# ZMO0786 (Membrane bound FAD containing D-sorbitol dehydrogenase), Zymomonas mobilis

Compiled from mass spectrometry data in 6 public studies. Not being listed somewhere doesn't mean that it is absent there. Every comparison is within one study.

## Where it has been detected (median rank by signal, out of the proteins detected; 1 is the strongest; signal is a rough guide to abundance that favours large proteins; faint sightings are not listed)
- cultured cells | rank 950 of 1600 (4 studies, 880 to 1100)

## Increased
- Zymomonas mobilis ZM4 cells grown in rich medium with glucose | aerobic vs anaerobic growth, rich medium, growth phase | 2.1-fold (n=3)
- Zymomonas mobilis ZM4 cells grown in rich medium with glucose | aerobic vs anaerobic growth, rich medium, stationary phase | 1.5-fold (n=3)

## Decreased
- xylose-utilizing Zymomonas mobilis 2032 cells fermenting synthetic hydrolysate | lignocellulose-derived inhibitors vs none, mid-glucose phase | 1.6-fold (n=3)
- cell pellets of Zymomonas mobilis ZM4 expressing Caulobacter crescentus glycosyl hydrolase GH3 | cellobiose-adapted growth vs glucose growth | 1.7-fold (n=3)
- extracellular fraction (culture supernatant) of Zymomonas mobilis ZM4 expressing Caulobacter crescentus glycosyl hydrolase GH3 | cellobiose-adapted growth vs glucose growth | 2.1-fold (n=3)
- Zymomonas mobilis ZM4 cultures grown anaerobically | 25% hydrolysate vs minimal medium | 4.6-fold (n=3)
- Zymomonas mobilis ZM4 cultures grown anaerobically | 50% hydrolysate vs minimal medium | 6.1-fold (n=3)
- Zymomonas mobilis ZM4 cultures grown anaerobically | 100% hydrolysate vs minimal medium | 6.6-fold (n=3)
- Zymomonas mobilis ZM4 cultures grown anaerobically | 0.1 M isobutanol vs untreated minimal medium | 1.5-fold (n=4)